Title: Mus musculus Apoh, Beta-2-glycoprotein 1

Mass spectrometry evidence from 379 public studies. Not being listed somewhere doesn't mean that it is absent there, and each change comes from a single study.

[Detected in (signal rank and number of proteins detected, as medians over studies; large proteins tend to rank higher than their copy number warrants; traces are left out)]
- synovial fluid; no. 38 of 2000 (1 study)
- blood serum; no. 24 of 350 (7 studies, 20 to 32)
- ascites; no. 51 of 1500 (2 studies, 34 to 68)
- efferent mesenteric lymph; no. 27 of 350 (1 study)
- afferent mesenteric lymph; no. 27 of 330 (1 study)
- blood plasma; no. 33 of 450 (20 studies, middle half 26 to 43)
- bronchoalveolar lavage fluid; no. 63 of 690 (4 studies, 42 to 100)
- blood plasma (Mus musculus with Candida albicans); no. 54 of 450 (1 study)
- back skin dermis; no. 120 of 1900 (1 study)
- cerebrospinal fluid; no. 93 of 900 (8 studies, middle half 74 to 110)
- subcutaneous white adipose tissue; no. 300 of 6100 (3 studies, 150 to 490)
- urine; no. 98 of 600 (6 studies, 46 to 110)
- peritoneal fluid; no. 62 of 160 (1 study)
- visceral adipose tissue; no. 440 of 6300 (2 studies, 200 to 670)
- feces (microbial community with Mus musculus); no. 150 of 750 (1 study)
- subcutaneous adipose tissue; no. 450 of 6200 (2 studies, 170 to 720)
- thoracic aorta; no. 540 of 7900 (1 study)
- epididymal white adipose tissue; no. 510 of 5500 (4 studies, 160 to 730)
- saliva; no. 370 of 2700 (1 study)
- gonadal adipose tissue; no. 580 of 6400 (1 study)
- right atrium; no. 540 of 5500 (2 studies, 490 to 600)
- superior mesenteric artery; no. 360 of 2400 (1 study)
- aortic root; no. 370 of 2400 (1 study)
- gonadal white adipocytes; no. 650 of 7600 (1 study)
- sperm; no. 480 of 3800 (2 studies, 390 to 570)
- ovary; no. 650 of 6900 (2 studies, 620 to 670)
- left atrium; no. 620 of 5300 (2 studies, 600 to 640)
- aorta; no. 540 of 4000 (4 studies, 360 to 970)
- cecal submucosal edema; no. 420 of 2100 (1 study)
- oral lavage; no. 130 of 200 (1 study)
- peripheral nerve; no. 510 of 2900 (1 study)
- ear dermis; no. 420 of 2000 (1 study)
- amniotic fluid; no. 230 of 530 (1 study)
- calvaria; no. 750 of 4600 (1 study)
- right ventricle; no. 820 of 4800 (4 studies, 750 to 920)
- sciatic nerve; no. 870 of 5500 (6 studies, 660 to 970)
- lung; no. 840 of 5000 (21 studies, middle half 540 to 1100)
- seminal vesicle; no. 280 of 560 (1 study)
- gonadal white adipose tissue; no. 390 of 1000 (1 study)
- brain interstitial fluid; no. 280 of 510 (1 study)
- heart left ventricle; no. 640 of 2500 (8 studies, middle half 580 to 900)
- cochlea; no. 460 of 1300 (1 study)
- left ventricle; no. 880 of 4700 (6 studies, 710 to 1600)
- heart; no. 780 of 3600 (33 studies, middle half 590 to 1000)
- cecal contents (microbial community with Mus musculus); no. 560 of 1800 (1 study)
- brown adipose tissue; no. 950 of 4300 (11 studies, middle half 900 to 1100)
- adipose tissue; no. 1200 of 6500 (1 study)
- diaphragm; no. 1200 of 6100 (1 study)
- cardiomyocytes; no. 1100 of 5500 (1 study)
- orthotopic ovarian tumor; no. 480 of 930 (1 study)
- skeletal muscle; no. 920 of 3500 (14 studies, middle half 650 to 1200)
- stomach; no. 1400 of 7700 (3 studies, 1300 to 2100)
- mammary xenograft tumor (Homo sapiens with Mus musculus); no. 1500 of 8100 (1 study)
- intestine; no. 1300 of 6000 (4 studies, 790 to 2500)
- spinal cord macrophages; no. 1500 of 8400 (1 study)
- middle cerebral artery; no. 540 of 1100 (1 study)
- kidney glomerulus; no. 1600 of 8800 (1 study)
- tendon; no. 800 of 2300 (3 studies, 110 to 900)
- neuroblastoma tumor; no. 1500 of 8200 (2 studies, 1300 to 1800)
- skin; no. 880 of 2600 (4 studies, 440 to 1300)
- kidney; no. 1200 of 5100 (24 studies, middle half 980 to 1600)
- muscle; no. 1000 of 3500 (1 study)
- kidney (Mus musculus with Mouse kidney parvovirus); no. 800 of 2100 (1 study)
- soleus muscle; no. 1200 of 4800 (5 studies, 540 to 2900)
- pancreatic islets; no. 1500 of 7200 (2 studies, 870 to 2200)
- bone marrow; no. 1600 of 7600 (2 studies, 1200 to 2000)
- liver; no. 1300 of 4800 (84 studies, middle half 1000 to 1800)
- testis; no. 1500 of 6600 (6 studies, 940 to 3500)
- femur; no. 1100 of 3700 (2 studies, 120 to 2200)
- circle of Willis; no. 1200 of 4000 (1 study)
- paw skin; no. 1600 of 6900 (2 studies, 1300 to 1900)
- frontal cortex; no. 1300 of 4200 (1 study)
- pelvis; no. 1600 of 6100 (1 study)
- sublingual gland; no. 1300 of 3900 (1 study)
- dorsal root ganglion; no. 1800 of 7900 (3 studies, 1300 to 1800)
- lung tumor; no. 1400 of 5000 (2 studies, 940 to 2000)
- gastrocnemius muscle; no. 1200 of 3400 (4 studies, 940 to 1500)
- jejunum; no. 1900 of 7600 (2 studies, 1700 to 2000)
- submandibular gland; no. 1400 of 3900 (1 study)
- spleen; no. 1900 of 7800 (8 studies, middle half 1800 to 2500)
- forearm bone; no. 1800 of 6400 (1 study)
- colon (Mus musculus with Citrobacter rodentium); no. 1600 of 4700 (1 study)
- large intestine; no. 2000 of 7300 (1 study)
- colon; no. 1500 of 4400 (8 studies, middle half 1100 to 2400)
- cecum; no. 1500 of 4200 (1 study)
- quadriceps muscle; no. 1600 of 4200 (2 studies, 1300 to 1800)
- heart infarct border zone; no. 1300 of 2900 (1 study)
- thymus; no. 2200 of 7900 (2 studies, 1800 to 2700)
- muscle-tendon junction; no. 1500 of 3400 (1 study)
- tibialis anterior muscle; no. 1400 of 3000 (1 study)
- small intestine epithelium; no. 1800 of 4900 (1 study)
- pancreas; no. 2300 of 7400 (2 studies, 2000 to 2500)
- flexor digitorum brevis muscle; no. 1100 of 1700 (1 study)
- hepatocytes; no. 2000 of 5300 (4 studies, 1800 to 2100)
- back skin; no. 1700 of 3600 (1 study)
- small intestine; no. 2200 of 6000 (2 studies, 1300 to 3100)
- colon epithelial cells; no. 2500 of 7300 (2 studies, 1900 to 3100)
- cardiac outflow tract; no. 2600 of 6200 (1 study)
- glomerulus; no. 2700 of 6100 (5 studies, 970 to 4200)
- primary hepatocytes; no. 2400 of 4900 (2 studies)
- forepaw; no. 2100 of 3500 (1 study)
- peritoneal exudate cells; no. 2400 of 4700 (1 study)
- ileum; no. 2800 of 6100 (1 study)
- spinal cord; no. 2200 of 3500 (3 studies, 1700 to 4900)
- cerebral cortex; no. 3100 of 6700 (2 studies, 2300 to 3900)
- intestinal epithelial cells; no. 3300 of 7300 (1 study)
- microglia; no. 3400 of 7400 (1 study)
- cerebellum; no. 3100 of 6000 (3 studies, 1700 to 3700)
- embryo head; no. 3400 of 7400 (1 study)
- proximal colon; no. 3100 of 5900 (1 study)
- embryo; no. 3200 of 5700 (1 study)
- bloodstream-form parasites (Trypanosoma brucei brucei with Mus musculus); no. 3100 of 5300 (1 study)
- distal colon; no. 3400 of 6000 (1 study)
- kidney tubules; no. 3800 of 6100 (2 studies, 2900 to 4600)
- posterior presomitic mesoderm; no. 4300 of 7800 (1 study)
- thalamus; no. 4600 of 8800 (1 study)
- hypothalamus; no. 4100 of 6700 (4 studies, 2800 to 4700)
- glomeruli; no. 5100 of 9700 (1 study)
- hippocampus; no. 4200 of 6700 (4 studies, 3000 to 4500)
- hippocampal graft (Homo sapiens with Mus musculus); no. 4600 of 7600 (1 study)
- brain; no. 4400 of 7000 (4 studies, 2000 to 6400)
- peritoneal macrophages; no. 4400 of 6800 (1 study)
- colon epithelium (Mus musculus with Citrobacter rodentium); no. 4300 of 6300 (1 study)
- anterior presomitic mesoderm; no. 4800 of 7800 (1 study)
- somites; no. 4900 of 7800 (1 study)
- CD8+ T cells; no. 5200 of 7700 (1 study)

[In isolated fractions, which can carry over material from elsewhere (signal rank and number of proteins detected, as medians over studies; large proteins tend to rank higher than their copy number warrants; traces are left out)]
- blood serum, glycoprotein enrichment; no. 14 of 600 (1 study)
- blood serum, HDL; no. 18 of 610 (1 study)
- blood serum, VLDL; no. 29 of 960 (1 study)
- blood plasma, extracellular vesicles; no. 46 of 1100 (2 studies, 39 to 54)
- blood serum, depleted of abundant proteins; no. 40 of 740 (5 studies, 19 to 110)
- blood serum, chylomicrons; no. 28 of 320 (1 study)
- blood serum, LDL; no. 39 of 400 (1 study)
- bone marrow neutrophils, neutrophil extracellular traps (Mus musculus with SFTS virus); no. 130 of 4200 (1 study)
- blood plasma, VLDL; no. 43 of 170 (1 study)
- blood plasma, depleted of abundant proteins; no. 48 of 180 (1 study)
- liver, extracellular matrix; no. 310 of 2800 (1 study)
- lung, extracellular vesicles; no. 370 of 2600 (1 study)
- brown adipose tissue, mitochondria; no. 460 of 2700 (2 studies, 250 to 680)
- heart, mitochondria; no. 410 of 1900 (4 studies, 210 to 470)
- heart left ventricle, soluble fraction; no. 590 of 3800 (1 study)
- heart, membranes; no. 630 of 3800 (2 studies, 550 to 720)
- tail tendon, soluble fraction; no. 560 of 2600 (1 study)
- liver, mitochondria; no. 540 of 2200 (1 study)
- adipocytes, extracellular vesicles; no. 510 of 1800 (1 study)
- liver, membranes; no. 690 of 2400 (1 study)
- liver, cytoplasm; no. 1300 of 6600 (1 study)
- lung, nuclear extract; no. 1700 of 7400 (1 study)
- kidney, nuclear extract; no. 1800 of 7200 (1 study)

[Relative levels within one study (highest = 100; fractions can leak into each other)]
- lung 100, kidney 4
- tendon 100, skeletal muscle 37, muscle-tendon junction 35
- cerebellum 100, hippocampus 62, cerebral cortex 23
- liver 100, kidney 93, brain 31
- subcutaneous white adipose tissue 100, heart 79, gonadal adipose tissue 78, skeletal muscle 67, down to brain 7
- sciatic nerve 100, dorsal root ganglion 41, paw skin 37, dorsal spinal cord 10

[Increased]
- day 15 vs day 13 — amniotic fluid of mouse fetuses — 2× (n=3)
- day 17 vs day 11 — amniotic fluid of mouse fetuses — 39× (n=3)
- MYCi361 vs untreated, both activated — primary B cells from mouse lymph nodes — 2.1× (n=3)
- anti-CD40 (40 h) vs naive — B cells purified from lymph nodes of adult C57BL/6 mice — 1.7× (n=3)
- adenine-induced chronic kidney disease vs control diet, both vehicle-treated — tibial bone marrow of adult male C57BL/6JCrl mice — 1.8× (n=5)
- carbon black (162 µg, day 1) vs vehicle control — bronchoalveolar lavage fluid of mice after intratracheal instillation — 2.1× (n=3)
- cold (6 °C) for 24 h vs thermoneutrality (30 °C) — crude mitochondrial fraction from brown adipose tissue of adult mice — 1.8× (n=3)
- high-fat diet vs normal chow diet — interscapular brown adipose tissue of mice — 1.5× (n=4)
- DSS-induced colitis vs healthy control — colon of adult C57BL/6 mice — 2.1× (n=2)
- wild-type C. rodentium-attached cells (6 dpi) vs uninfected — EpCAM+ colonic epithelial cells sorted from distal colon of C57BL/6 mice — 1.4× (n=3)
- C. rodentium-attached vs non-attached cells, wild-type infection at 6 dpi — EpCAM+ colonic epithelial cells sorted from distal colon of C57BL/6 mice — 1.7× (n=3)
- treated vs untreated — distal colon of mice — 2.7× (n=8)
- unilateral ureteral obstruction vs sham operation — kidney of adult mice — 2.3× (n=5)
- 30% caloric restriction vs ad libitum feeding, both with vehicle — kidney of adult male C57Bl6 mice — 1.5× (n=5)
- ischemia-reperfusion injury vs sham, both on control diet — kidney of male mice — 1.8× (n=3)
- K6W-Ub transgenic vs wild type, at postnatal day 1 — whole lenses of postnatal day 1 C57BL/6J mice — 1.9× (n=3)
- postnatal day 1 vs embryonic day 15.5, wild type — whole lenses of postnatal day 1 C57BL/6J mice vs whole lenses of embryonic day 15.5 C57BL/6J mice — 1.3× (n=3)
- CCl4 vs olive oil control — liver of male C57BL/6 mice — 1.4× (n=3)
- MYC-driven hepatocellular carcinoma (MYC on) vs normal liver (MYC off) — liver of LAP-tTA/tetO-MYC mice — 2.9× (n=9)
- advanced NASH (fibrotic) vs normal — liver of mice — 1.9× (n=8)
- bleomycin-induced fibrosis at day 28 vs healthy day 0 — lung tissue of mice — 1.5× (n=4)
- bleomycin vs saline, in Vcan heterozygous mice — lung tissue of mice — 2.1× (n=3)
- bleomycin (21 days) vs PBS, in wild type — lung of adult C57BL/6J mice — 2.3× (n=3)
- cerulein-induced acute pancreatitis vs sham — pancreas of mice — 2.7× (n=6)
- hormone pellet (8 weeks) vs untreated — prostate tissue of mice — 2.6× (n=7)
- treated vs untreated — proximal colon of mice — 2.2× (n=8)
- Pkp2 conditional knockout vs control — right ventricle of mice — 1.7× (n=5)
- skin incision vs sham — skin of mice — 5.4× (n=3)
- corneal abrasion (18 h) vs basal, in Pax6+/+ mice — tears of adult female mice — quantified only in Female WT abraded (n=5)
- corneal abrasion (18 h) vs basal, in Pax6+/- mutant mice — tears of adult female mice — 19× (n=5)
- human aromatase overexpression (AROM+) vs wild type — testis of 11-month-old male mice — 2.4× (n=3)
- proximal tubule megalin deletion vs Cre-negative control, before cardiac arrest and CPR — 24 h urine collections from adult LRP2(fl/fl);apoE-Cre mice — 16× (n=2)

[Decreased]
- activated vs naive — primary B cells from mouse lymph nodes — 2× (n=3)
- LPS and IL-4 (24 h) vs naive — CD19+ B cells sorted from lymph nodes of adult C57BL/6 mice — 1.8× (n=3)
- anti-CD40 + IL-4 (40 h) vs naive — B cells purified from lymph nodes of adult C57BL/6 mice — 7.3× (n=3)
- anti-IgM + anti-CD40 + IL-4 (40 h) vs naive — B cells purified from lymph nodes of adult C57BL/6 mice — 14× (n=3)
- anti-IgM + IL-4 (40 h) vs naive — B cells purified from lymph nodes of adult C57BL/6 mice — 23× (n=3)
- Candida albicans infection vs naive, in wild-type mice — blood plasma of C57BL/6J wild-type mice — 1.6× (n=6)
- yeast infection (72 h) vs naive, in wild-type mice — blood plasma of 8-week-old C57BL/6J wild-type mice — 1.6× (n=6)
- 5 days after Trypanosoma brucei brucei infection vs before infection, in control Black mice — blood plasma of C57BL/6 (Black) mice — 3× (n=4)
- 5 days after Trypanosoma brucei brucei infection vs before infection, in haptoglobin-knockout mice — blood plasma of haptoglobin-knockout mice — 2.4× (n=4)
- 12 days after Trypanosoma brucei brucei infection vs before infection, in control Black mice — blood plasma of C57BL/6 (Black) mice — 1.9× (n=3)
- FOXK1 overexpression vs empty vector, both activated with CD3/CD28 for 24 h — primary CD4+ T cells from mice transduced with a Foxk1 vector vs primary CD4+ T cells from mice transduced with an empty vector — 1.5× (n=4)
- FOXK1 overexpression vs empty vector, both activated with CD3/CD28 for 48 h — primary CD4+ T cells from mice transduced with a Foxk1 vector vs primary CD4+ T cells from mice transduced with an empty vector — 1.8× (n=4)
- germ-free vs conventional microbiota — cecum of adult female C57BL/6J mice — 2.4× (n=7)
- 4 weeks high-fat diet then 4 weeks chow vs 8 weeks regular chow — epididymal visceral white adipose tissue of mice — quantified only in chow 8 wk (n=5)
- Ssbp1 knockout vs control — ultrapure mitochondria isolated from hearts of 17-week-old mice — 3.1× (n=5)
- Polrmt knockout vs control — Percoll-purified mitochondria from hearts of mice — 3.5× (n=9)
- Twnk knockout vs control — Percoll-purified mitochondria from hearts of mice — 2× (n=3)
- Lrpprc knockout vs control at 7 weeks of age — Percoll-purified mitochondria from hearts of mice — 1.8× (n=4)
- 4 weeks vs 1 week of age — kidney of C57BL/6J mice — 1.6× (n=10)
- Apc/Smad4 intestinal cancer cachexia vs wild-type littermates, females — liver of C57BL/6N-background mice — 1.3× (n=2)
- NPLC0393 vs no NPLC0393, both with CCl4 — liver of male C57BL/6 mice — 1.6× (n=3)
- IMT vs vehicle, both on a chow diet — ultrapure mitochondria isolated from liver of adult male C57BL/6N mice on a chow diet — 2.2× (n=3)
- IMT vs vehicle, both on a high-fat diet — ultrapure mitochondria isolated from liver of adult male C57BL/6N mice on a high-fat diet — 1.7× (n=3)
- liver-specific Lonp1 knockout vs wild type — liver of mice — 1.9× (n=3)
- partial hepatectomy vs control — liver of mice — 1.9× (n=7)
- Adh5 knockout vs wild type, both bleomycin-treated — lung of adult C57BL/6J mice — 1.9× (n=3)
- Ndufs4 knockout vs non-targeting control — allograft tumors of mouse melanoma cells grown in C57BL/6 mice — 1.8× (n=4)
- 24 h 2D culture of primary hepatocytes vs whole liver — primary hepatocytes isolated from liver of adult male C57BL/6NTac mice and 2D-cultured vs liver of adult male C57BL/6NTac mice — 2.7× (n=8)
- cold (5 °C) vs thermoneutral (30 °C), 3 weeks — subcutaneous white adipose tissue of male C57BL/6J mice — 1.8× (n=5)

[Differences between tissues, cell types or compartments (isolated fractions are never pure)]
- dorsal spinal cord vs dorsal root ganglia — Mus musculus — 3.8× lower (n=6)
- kidney vs brain — Mus musculus — 2.9× higher (n=2)
- kidney vs liver, ZT4 — Mus musculus nuclear extract — 1.9× higher (n=3)
- liver vs brain — Mus musculus — 3.2× higher (n=2)
- lung vs kidney — Mus musculus — 16× higher (n=3)
- lung vs liver — Mus musculus membranes — 2.7× higher (n=3)
- lung vs liver, ZT7 — Mus musculus nuclear extract — 2.9× higher (n=3)
- right atrium vs right ventricle — heart tissue of mice — 1.8× higher (n=3)
- tendon vs central muscle — soleus muscle of mice, dissected into parts — 2.5× higher (n=4)
- tendon vs muscle-tendon junction — soleus muscle of mice, dissected into parts — 3× higher (n=4)